Coenzyme Q10

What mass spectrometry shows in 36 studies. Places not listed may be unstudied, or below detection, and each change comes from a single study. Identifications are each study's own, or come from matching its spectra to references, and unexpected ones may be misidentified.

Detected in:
blood plasma (Homo sapiens)  5 studies
feces (Homo sapiens)  2 studies
iPSC-derived microglia (Homo sapiens)  2 studies
cerebral cortex (Mus musculus)  2 studies
liver (Mus musculus)  2 studies
brain (Mus musculus)  2 studies
right ventricle (Ovis aries)  2 studies
17CM98 cells (Canis lupus familiaris)  1 study
Abram cells (Canis lupus familiaris)  1 study
Angus cells (Canis lupus familiaris)  1 study
Bliley cells (Canis lupus familiaris)  1 study
C2 cells (Canis lupus familiaris)  1 study
CML10C2 cells (Canis lupus familiaris)  1 study
CML6M cells (Canis lupus familiaris)  1 study
CMT12 cells (Canis lupus familiaris)  1 study
CMT27 cells (Canis lupus familiaris)  1 study
CTAC cells (Canis lupus familiaris)  1 study
Cindy-HSA cells (Canis lupus familiaris)  1 study
D17 cells (Canis lupus familiaris)  1 study
DH82 cells (Canis lupus familiaris)  1 study
Den-HSA cells (Canis lupus familiaris)  1 study
Gracie cells (Canis lupus familiaris)  1 study
HMPOS cells (Canis lupus familiaris)  1 study
Jones cells (Canis lupus familiaris)  1 study
Kinsey cells (Canis lupus familiaris)  1 study
Moresco cells (Canis lupus familiaris)  1 study
Nike cells (Canis lupus familiaris)  1 study
OS24 cells (Canis lupus familiaris)  1 study
OSA8 cells (Canis lupus familiaris)  1 study
PARKS cells (Canis lupus familiaris)  1 study
SB cells (Canis lupus familiaris)  1 study
STSA-1 cells (Canis lupus familiaris)  1 study
Tyler1 cells (Canis lupus familiaris)  1 study
Tyler2 cells (Canis lupus familiaris)  1 study
Yamane cells (Canis lupus familiaris)  1 study
skeletal muscle (Danio rerio)  1 study
liver (Homo sapiens)  1 study
urine (Homo sapiens)  1 study
bone (Homo sapiens)  1 study
brain organoids (Homo sapiens)  1 study
blood (Homo sapiens)  1 study
thyroid (Homo sapiens)  1 study
A375 cells (Homo sapiens)  1 study
MIA PaCa-2 cells (Homo sapiens)  1 study
HEK293 cells (Homo sapiens)  1 study
adipocyte spheroids (Homo sapiens)  1 study
microglia (Homo sapiens)  1 study
white adipose tissue (Homo sapiens)  1 study
heart (Mus musculus)  1 study
epididymal adipose tissue (Mus musculus)  1 study
skeletal muscle (Mus musculus)  1 study
RAW264.7 cells (Mus musculus)  1 study
blood plasma (Mus musculus)  1 study
CD8+ T cells (Mus musculus)  1 study
mPDAC1 cells (Mus musculus)  1 study
pancreatic tumor cancer cells (Mus musculus)  1 study
pancreatic cancer cells (Mus musculus)  1 study
feces (Mus musculus)  1 study
blood serum (Mus musculus)  1 study
CD4+ T cells (Mus musculus)  1 study
cortex (Mus musculus)  1 study
hippocampus (Rattus norvegicus)  1 study
gastrocnemius muscle (Rattus norvegicus)  1 study
heart (Rattus norvegicus)  1 study
kidney (Rattus norvegicus)  1 study
feces (microbial community with Homo sapiens)  1 study

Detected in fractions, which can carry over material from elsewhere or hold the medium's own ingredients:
RAW264.7 cells, mitochondria (Mus musculus)  1 study
RAW264.7 cells, nucleus (Mus musculus)  1 study
heart, mitochondria (Mus musculus)  1 study

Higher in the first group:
serum of 6-week-old female CB-17 SCID mice; high-fat diet vs normal diet: 1.9-fold (n=5)
feces of infants and young children; age 24 months vs birth: 4.6-fold (n=40)
feces of adult C57BL/6 mice; specific-pathogen-free microbiota vs germ-free: 2.6-fold (n=6)

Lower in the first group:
in vitro differentiated CD4+ T cells from wild-type C57BL/6 mice; Th17 conditions vs no added cytokines, wild type: 3-fold (n=3)